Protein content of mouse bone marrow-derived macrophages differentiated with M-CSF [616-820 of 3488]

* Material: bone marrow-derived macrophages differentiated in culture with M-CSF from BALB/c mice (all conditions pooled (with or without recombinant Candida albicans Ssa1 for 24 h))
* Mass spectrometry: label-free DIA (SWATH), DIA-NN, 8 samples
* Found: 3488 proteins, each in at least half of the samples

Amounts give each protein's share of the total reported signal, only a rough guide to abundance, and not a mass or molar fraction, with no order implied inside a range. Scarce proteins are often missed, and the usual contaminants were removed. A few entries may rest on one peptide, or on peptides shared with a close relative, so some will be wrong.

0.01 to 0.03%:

| symbol | protein |
| --- | --- |
| Acaa1a | 3-ketoacyl-CoA thiolase A, peroxisomal |
| Acadm | Medium-chain specific acyl-CoA dehydrogenase, mitochondrial |
| Acads | Short-chain specific acyl-CoA dehydrogenase, mitochondrial |
| Acot7 | Cytosolic acyl coenzyme A thioester hydrolase |
| Acp1 | Low molecular weight phosphotyrosine protein phosphatase |
| Actr1a | Alpha-centractin |
| Adgre1 | Adhesion G protein-coupled receptor E1 |
| Adh5 | Alcohol dehydrogenase class-3 |
| Aimp1 | Aminoacyl tRNA synthase complex-interacting multifunctional protein 1 |
| Ak2 | Adenylate kinase 2, mitochondrial |
| Aldh9a1 | 4-trimethylaminobutyraldehyde dehydrogenase |
| Ap2a2 | AP-2 complex subunit alpha-2 |
| Arcn1 | Coatomer subunit delta |
| Arf4 | ADP-ribosylation factor 4 |
| Arf5 | ADP-ribosylation factor 5 |
| Arl6ip5 | PRA1 family protein 3 |
| Arl8a | ADP-ribosylation factor-like protein 8A |
| Arsb | Arylsulfatase B |
| Asl | Argininosuccinate lyase |
| Asph | Aspartyl/asparaginyl beta-hydroxylase |
| Atp2a2 | Sarcoplasmic/endoplasmic reticulum calcium ATPase 2 |
| Atp5f1c | ATP synthase F(1) complex subunit gamma, mitochondrial |
| Atp6v1f | V-type proton ATPase subunit F |
| Bcat2 | Branched-chain-amino-acid aminotransferase, mitochondrial |
| Bub3 | Mitotic checkpoint protein BUB3 |
| Cand1 | Cullin-associated NEDD8-dissociated protein 1 |
| Caprin1 | Caprin-1 |
| Casp1 | Caspase-1 |
| Cbr1 | Carbonyl reductase [NADPH] 1 |
| Cdc37 | Hsp90 co-chaperone Cdc37 |
| Cept1 | Choline/ethanolaminephosphotransferase 1 |
| Chmp2a | Charged multivesicular body protein 2a |
| Copg1 | Coatomer subunit gamma-1 |
| Coro7 | Coronin-7 |
| Cox6b1 | Cytochrome c oxidase subunit 6B1 |
| Cpne1 | Copine-1 |
| Csk | Tyrosine-protein kinase CSK |
| Cst3 | Cystatin-C |
| Cyb5a | Cytochrome b5 |
| Cybb | NADPH oxidase 2 |
| Cybc1 | Cytochrome b-245 chaperone 1 |
| Cyc1 | Cytochrome c1, heme protein, mitochondrial |
| Dbnl | Drebrin-like protein |
| Ddx1 | ATP-dependent RNA helicase DDX1 |
| Ddx17 | Probable ATP-dependent RNA helicase DDX17 |
| Ddx3x | ATP-dependent RNA helicase DDX3X |
| Diaph1 | Protein diaphanous homolog 1 |
| Dnase2 | Deoxyribonuclease-2-alpha |
| Dnm2 | Dynamin-2 |
| Dstn | Destrin |
| Dusp3 | Dual specificity protein phosphatase 3 |
| Echs1 | Enoyl-CoA hydratase, mitochondrial |
| Eftud2 | 116 kDa U5 small nuclear ribonucleoprotein component |
| Eif3a | Eukaryotic translation initiation factor 3 subunit A |
| Eif3b | Eukaryotic translation initiation factor 3 subunit B |
| Eif3e | Eukaryotic translation initiation factor 3 subunit E |
| Eif3k | Eukaryotic translation initiation factor 3 subunit K |
| Eif5a | Eukaryotic translation initiation factor 5A-1 |
| Emb | Embigin |
| Ephx1 | Epoxide hydrolase 1 |
| Erap1 | Endoplasmic reticulum aminopeptidase 1 |
| Erp44 | Endoplasmic reticulum resident protein 44 |
| Evl | Ena/VASP-like protein |
| F13a1 | Coagulation factor XIII A chain |
| Fau | Ubiquitin-like FUBI-ribosomal protein eS30 fusion protein |
| Fbl | rRNA 2'-O-methyltransferase fibrillarin |
| Fcgr1 | High affinity immunoglobulin gamma Fc receptor I |
| Fen1 | Flap endonuclease 1 |
| Fh | Fumarate hydratase, mitochondrial |
| Fkbp2 | Peptidyl-prolyl cis-trans isomerase FKBP2 |
| Flii | Protein flightless-1 homolog |
| Fxr1 | RNA-binding protein FXR1 |
| Fxyd5 | FXYD domain-containing ion transport regulator 5 |
| Gfus | GDP-L-fucose synthase |
| Gnpda1 | Glucosamine-6-phosphate deaminase 1 |
| Grpel1 | GrpE protein homolog 1, mitochondrial |
| Gsdmd | Gasdermin-D |
| H2bc12 | Histone H2B type 1-K |
| Hdlbp | Vigilin |
| Hmox2 | Heme oxygenase 2 |
| Hnrnpa1 | Heterogeneous nuclear ribonucleoprotein A1 |
| Hnrnpa3 | Heterogeneous nuclear ribonucleoprotein A3 |
| Hnrnpab | Heterogeneous nuclear ribonucleoprotein A/B |
| Hnrnph2 | Heterogeneous nuclear ribonucleoprotein H2 |
| Hnrnpul2 | Heterogeneous nuclear ribonucleoprotein U-like protein 2 |
| Hpcal1 | Hippocalcin-like protein 1 |
| Hpgds | Hematopoietic prostaglandin D synthase |
| Hsd17b12 | Very-long-chain 3-oxoacyl-CoA reductase |
| Hyou1 | Hypoxia up-regulated protein 1 |
| Ifi204 | Interferon-activable protein 204 |
| Impa1 | Inositol monophosphatase 1 |
| Impdh2 | Inosine-5'-monophosphate dehydrogenase 2 |
| Itgb1 | Integrin beta-1 |
| Kif5b | Kinesin-1 heavy chain |
| Lamtor1 | Ragulator complex protein LAMTOR1 |
| Lgmn | Legumain |
| Lman1 | Protein ERGIC-53 |
| Lpxn | Leupaxin |
| Lsp1 | Lymphocyte-specific protein 1 |
| Ly86 | Lymphocyte antigen 86 |
| Man2b2 | Epididymis-specific alpha-mannosidase |
| Map1s | Microtubule-associated protein 1S |
| Map2k1 | Dual specificity mitogen-activated protein kinase kinase 1 |
| Map4 | Microtubule-associated protein 4 |
| Mapk1 | Mitogen-activated protein kinase 1 |
| Marcks | Myristoylated alanine-rich C-kinase substrate |
| Mat2a | S-adenosylmethionine synthase isoform type-2 |
| Mat2b | Methionine adenosyltransferase 2 subunit beta |
| Mlec | Malectin |
| Mpo | Myeloperoxidase |
| Mthfd1l | Monofunctional C1-tetrahydrofolate synthase, mitochondrial |
| Myadm | Myeloid-associated differentiation marker |
| Myo1g | Unconventional myosin-Ig |
| Nadk | NAD kinase |
| Napsa | Napsin-A |
| Naxe | NAD(P)H-hydrate epimerase |
| Ndufa4 | Cytochrome c oxidase subunit NDUFA4 |
| Ndufs3 | NADH dehydrogenase [ubiquinone] iron-sulfur protein 3, mitochondrial |
| Necap2 | Adaptin ear-binding coat-associated protein 2 |
| Nt5c | 5'(3')-deoxyribonucleotidase, cytosolic type |
| Nutf2 | Nuclear transport factor 2 |
| Oat | Ornithine aminotransferase, mitochondrial |
| Ogdh | 2-oxoglutarate dehydrogenase complex component E1 |
| Otub1 | Ubiquitin thioesterase OTUB1 |
| Pak2 | Serine/threonine-protein kinase PAK 2 |
| Pdcd6ip | Programmed cell death 6-interacting protein |
| Pdhb | Pyruvate dehydrogenase E1 component subunit beta, mitochondrial |
| Pepd | Xaa-Pro dipeptidase |
| Pfkp | ATP-dependent 6-phosphofructokinase, platelet type |
| Pgam2 | Phosphoglycerate mutase 2 |
| Pip4k2a | Phosphatidylinositol 5-phosphate 4-kinase type-2 alpha |
| Plbd1 | Phospholipase B-like 1 |
| Plec | Plectin |
| Plin2 | Perilipin-2 |
| Plpbp | Pyridoxal phosphate homeostasis protein |
| Pmpcb | Mitochondrial-processing peptidase subunit beta |
| Ppp3ca | Protein phosphatase 3 catalytic subunit alpha |
| Prdx6 | Peroxiredoxin-6 |
| Prep | Prolyl endopeptidase |
| Prkcd | Protein kinase C delta type |
| Prkcsh | Glucosidase 2 subunit beta |
| Prps1 | Ribose-phosphate pyrophosphokinase 1 |
| Psmb1 | Proteasome subunit beta type-1 |
| Psmb9 | Proteasome subunit beta type-9 |
| Psmc5 | 26S proteasome regulatory subunit 8 |
| Psmc6 | 26S proteasome regulatory subunit 10B |
| Psmd9 | 26S proteasome non-ATPase regulatory subunit 9 |
| Ptbp3 | Polypyrimidine tract-binding protein 3 |
| Rab10 | Ras-related protein Rab-10 |
| Rab18 | Ras-related protein Rab-18 |
| Rab1b | Ras-related protein Rab-1B |
| Ranbp1 | Ran-specific GTPase-activating protein |
| Rnps1 | RNA-binding protein with serine-rich domain 1 |
| Rpl18a | Large ribosomal subunit protein eL20 |
| Rpl23 | Large ribosomal subunit protein uL14 |
| Rpl24 | Large ribosomal subunit protein eL24 |
| Rpl32 | Large ribosomal subunit protein eL32 |
| Rpl37a | Large ribosomal subunit protein eL43 |
| Rpl8 | Large ribosomal subunit protein uL2 |
| Rps10 | Small ribosomal subunit protein eS10 |
| Rps15 | Small ribosomal subunit protein uS19 |
| Rps17 | Small ribosomal subunit protein eS17 |
| Rps23 | Small ribosomal subunit protein uS12 |
| Rps7 | Small ribosomal subunit protein eS7 |
| Saa3 | Serum amyloid A-3 protein |
| Sar1b | Small COPII coat GTPase SAR1B |
| Sarnp | SAP domain-containing ribonucleoprotein |
| Scpep1 | Retinoid-inducible serine carboxypeptidase |
| Septin2 | Septin-2 |
| Septin7 | Septin-7 |
| Sf1 | Splicing factor 1 |
| Sfpq | Splicing factor, proline- and glutamine-rich |
| Slc25a1 | Tricarboxylate transport protein, mitochondrial |
| Slc25a24 | Mitochondrial adenyl nucleotide antiporter SLC25A24 |
| Slc25a4 | ADP/ATP translocase 1 |
| Smn1 | Survival motor neuron protein |
| Snx5 | Sorting nexin-5 |
| Son | Protein SON |
| Spr | Sepiapterin reductase |
| Srsf1 | Serine/arginine-rich splicing factor 1 |
| Stt3a | Dolichyl-diphosphooligosaccharide--protein glycosyltransferase subunit STT3A |
| Sucla2 | Succinate--CoA ligase [ADP-forming] subunit beta, mitochondrial |
| Tbxas1 | Thromboxane-A synthase |
| Tgm2 | Protein-glutamine gamma-glutamyltransferase 2 |
| Tmed9 | Transmembrane emp24 domain-containing protein 9 |
| Tmem43 | Transmembrane protein 43 |
| Tnfaip8l2 | Tumor necrosis factor alpha-induced protein 8-like protein 2 |
| Trappc3 | Trafficking protein particle complex subunit 3 |
| Trim14 | Tripartite motif-containing protein 14 |
| Trim28 | Transcription intermediary factor 1-beta |
| Txndc12 | Thioredoxin domain-containing protein 12 |
| Txnrd1 | Thioredoxin reductase 1, cytoplasmic |
| Ufc1 | Ubiquitin-fold modifier-conjugating enzyme 1 |
| Uqcrc2 | Cytochrome b-c1 complex subunit 2, mitochondrial |
| Uqcrfs1 | Cytochrome b-c1 complex subunit Rieske, mitochondrial |
| Usp14 | Ubiquitin carboxyl-terminal hydrolase 14 |
| Vamp3 | Vesicle-associated membrane protein 3 |
| Vapa | Vesicle-associated membrane protein-associated protein A |
| Vasp | Vasodilator-stimulated phosphoprotein |
| Vdac3 | Non-selective voltage-gated ion channel VDAC3 |
| Vps26a | Vacuolar protein sorting-associated protein 26A |
| Vps4b | Vacuolar protein sorting-associated protein 4B |
| Ybx1 | Y-box-binding protein 1 |
| Ywhaq | 14-3-3 protein theta |
| Zyx | Zyxin |